== Arabidopsis thaliana XERO1 – Dehydrin Xero 1 ==

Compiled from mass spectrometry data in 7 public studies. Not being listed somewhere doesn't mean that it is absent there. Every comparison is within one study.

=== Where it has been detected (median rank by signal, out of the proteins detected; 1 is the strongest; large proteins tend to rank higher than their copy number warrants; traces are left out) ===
dry seed [rank 260 of 2800 (1 study)]
seed [rank 190 of 1400 (3 studies, 100 to 3000)]

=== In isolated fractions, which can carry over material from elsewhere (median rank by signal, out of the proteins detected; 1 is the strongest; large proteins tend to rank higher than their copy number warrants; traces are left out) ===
seed, monosomes [rank 260 of 6300 (1 study)]
seed, heat-stable proteome [rank 64 of 250 (1 study)]
germinating seed, heat-stable proteome [rank 150 of 490 (1 study)]
seed, polysomes [rank 740 of 5300 (1 study)]

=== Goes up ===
Cvi-0 vs Col-0, imbibed seeds, monosomal fraction [seeds of Arabidopsis thaliana accession Cvi-0 vs seeds of Arabidopsis thaliana accession Col-0]: 23x (n=3)
Cvi-0 vs Col-0, imbibed seeds, polysomal fraction [seeds of Arabidopsis thaliana accession Cvi-0 vs seeds of Arabidopsis thaliana accession Col-0]: 4.1x (n=3)
lon1-1 mutant vs wild type Col-0 [8-day-old dark-grown seedlings of Arabidopsis thaliana]: 2.3x (n=3)

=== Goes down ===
48 h vs 26 h after imbibition [seeds of Arabidopsis thaliana Col-0]: 2x (n=3)
imbibed (48 h) vs freshly harvested seeds, polysomal fraction [seeds of Arabidopsis thaliana accession Col-0]: 4.7x (n=3)